Title: TG O-20:0_16:0_16:0

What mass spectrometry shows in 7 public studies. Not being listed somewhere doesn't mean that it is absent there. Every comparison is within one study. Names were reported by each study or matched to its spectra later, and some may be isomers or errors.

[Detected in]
• right ventricle (Ovis aries): 2 studies
• HEK293 cells (Homo sapiens): 1 study
• MIA PaCa-2 cells (Homo sapiens): 1 study
• adrenal gland (Mus musculus): 1 study
• brown adipose tissue (Mus musculus): 1 study
• small intestine (Mus musculus): 1 study
• liver (Mus musculus): 1 study
• blood plasma (Mus musculus): 1 study

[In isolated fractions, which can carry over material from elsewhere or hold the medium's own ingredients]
• skeletal muscle, mitochondria (Mus musculus): 1 study